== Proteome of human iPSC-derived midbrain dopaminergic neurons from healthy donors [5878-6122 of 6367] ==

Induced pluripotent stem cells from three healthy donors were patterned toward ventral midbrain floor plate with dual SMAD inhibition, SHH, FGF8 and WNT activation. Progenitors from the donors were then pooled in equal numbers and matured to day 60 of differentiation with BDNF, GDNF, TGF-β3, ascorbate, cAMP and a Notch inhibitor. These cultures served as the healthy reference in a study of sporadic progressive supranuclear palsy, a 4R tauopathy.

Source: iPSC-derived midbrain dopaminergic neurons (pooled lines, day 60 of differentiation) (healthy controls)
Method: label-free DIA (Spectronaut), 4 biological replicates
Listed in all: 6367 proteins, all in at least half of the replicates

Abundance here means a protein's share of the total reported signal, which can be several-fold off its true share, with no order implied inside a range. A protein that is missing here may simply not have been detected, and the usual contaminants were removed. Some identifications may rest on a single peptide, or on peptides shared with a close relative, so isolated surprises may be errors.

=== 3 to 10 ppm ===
ACOX2
ADAM17
ADAMTS1
ADCY2
AFG2A
AGFG2
ALG3
ALKBH4
ANAPC13
ARHGAP26
ARID1B
ARID2
ARSL
ASB3
AZGP1
B4GALT7
BCL2
BCL9L
BOD1
BRIX1
BTN3A3/BTN3A1/BTN3A2
CC2D1B
CDC123
CDK14
CGN
CHPF2
CLP1
CNNM2
COA1
COBLL1
COCH
COQ8B
COX15
CPEB2/CPEB3
CPEB4
CYB5R2
CYP2S1
DAAM1
DAB1
DENND10
DENND5A
DGKQ
DHX38
DIAPH2
DISP2
DNAJB12
DNAJC17
DOCK3
DPP8
DTNB
DUS1L
DUSP12
EEF1AKMT2
EFR3A
ELP4
EMILIN2
ENG
ENO3
EOGT
EPS8L2
EPS8L3
FAIM
FAM89B
FCGBP
FEZ2
FGF13
FRY
FST
FTSJ3
FYTTD1
GBP1
GCFC2
GDPGP1
GMEB1
GMEB2
GMFG
GNA12
GPR180
GRB10
GRM8
GSTCD
HACL1
HCLS1
HDAC1
HNMT
IFT46
IFT74
IFT80
IGDCC4
INTS10
INTS11
INTS13
JCAD
KCND3
KCTD6
KCTD7
KDM5C
LAMA5
LDHAL6B
LEO1
LGI1
LIFR
LIMK1
LOXL1
LRRC8A
LRWD1
MAEA
MAP3K20
MAP4K3
MAPK10
MED4
MEN1
METTL16
MGAT5
MIEF1
MIGA1
MNT
MORF4L2
N4BP1
NAA38
NIFK
NOMO2
NSUN5
NUB1
OMD
ORMDL3
PAK5
PARD6B
PARL
PARP4
PARVB
PATL1
PBX2
PCDH9
PDPN
PIK3R1
PLAT
PLAUR
PLEK
PLEKHO2
PPP1R10
PPP1R37
PRICKLE2
PRIM2
PRPF40B
PRSS23
RALGPS1
RBM6
RBPJ
RCOR1
RERG
RHOJ
RHOQ
RIGI
RNASEL
RNF121
RNF14
RPL26L1
RPP25L
RPRM
RRM2
RTL8B
SAMD4A
SCAPER
SDE2
SEMA3A
SGCB
SGPP1
SH3BP4
SH3BP5L
SH3PXD2A
SHFL
SIN3B
SLC25A36
SLC29A3
SLC2A10
SLC2A8
SLC31A1
SLC38A2
SLC48A1
SLIT2
SMARCAD1
SOSTDC1
SP1
SPECC1
SRXN1
SYNC
TAX1BP1
TBC1D22A
TDRP
TEX10
TEX2
TFB1M
TFE3
TMCC1
TMEM50B
TMEM63C
TMPPE
TPBGL
TRADD
TRIM16
TRIM24
TRIM26
TRIM35
TRIM4
TRPV2
TXLNG
UBR2
USP13
USP30
UTP15
VCPKMT
VIRMA
VOPP1
WAPL
WARS2
WDR33
WDR59
WWTR1
ZC3H11A
ZMYM2

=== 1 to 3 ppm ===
BBS5
CERS4
COX18
CRISPLD2
DNAJC16
EED
FBXL8
FER
GALNT10
GLDC
HEPH
IKBKB
ITPKB
MED28
MTM1
ORC3
PDE4C
PIGX
REN
RGL2
SLC23A2
STX3
TCTN3
TRAPPC6A